## Mus musculus Synaptotagmin-4 (Syt4)

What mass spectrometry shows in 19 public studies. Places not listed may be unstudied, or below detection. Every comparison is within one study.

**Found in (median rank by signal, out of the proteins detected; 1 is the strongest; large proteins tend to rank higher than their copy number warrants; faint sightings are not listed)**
  B16 cells | no. 1600 of 5600 (1 study)
  cortical neurons | no. 3100 of 7000 (2 studies, 3000 to 3300)
  B16-F10 cells | no. 3600 of 7400 (1 study)
  cerebellum | no. 4100 of 6900 (1 study)
  MIN6 cells | no. 4600 of 8300 (1 study)
  brain | no. 5400 of 9400 (3 studies, 4700 to 5900)
  dorsal root ganglion | no. 5000 of 7600 (2 studies, 3700 to 6300)
  primary neurons | no. 5600 of 9200 (1 study)
  hippocampal neurons | no. 5300 of 8000 (1 study)
  striatum | no. 5800 of 8800 (1 study)

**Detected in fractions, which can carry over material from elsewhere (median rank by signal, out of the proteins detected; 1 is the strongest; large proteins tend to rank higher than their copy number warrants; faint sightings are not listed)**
  B16-F1R2 cells, extracellular vesicles | no. 22 of 1500 (1 study)
  B16-F1 cells, extracellular vesicles | no. 25 of 1500 (1 study)
  B16-F10 cells, extracellular vesicles | no. 34 of 1400 (2 studies, 29 to 39)

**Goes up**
  spared nerve injury vs sham surgery, 7 days after, in sciatic nerve of 12-week-old female mice: 2x (n=6)

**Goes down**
  oxaliplatin (50 uM, 48 h) vs vehicle, in cultured dorsal root ganglion explants of adult wild-type mice: 1.5x (n=4)

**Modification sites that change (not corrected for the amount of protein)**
  S135 phosphorylation (P40749): pilocarpine-induced status epilepticus vs mock treatment, both 24 h after, diazepam given to both, in hippocampus of adult male C57BL/6N mice: 1.6x higher (n=4)
  S68 phosphorylation (P40749): pilocarpine-induced status epilepticus vs mock treatment, both 4 h after, diazepam given to both, in hippocampus of adult male C57BL/6N mice: 1.4x higher (n=4)
  S68 phosphorylation (P40749): pilocarpine-induced status epilepticus vs mock treatment, both 24 h after, diazepam given to both, in hippocampus of adult male C57BL/6N mice: 1.4x higher (n=4)
  T122 phosphorylation (P40749): pilocarpine-induced status epilepticus vs mock treatment, both 24 h after, diazepam given to both, in hippocampus of adult male C57BL/6N mice: 1.3x higher (n=4)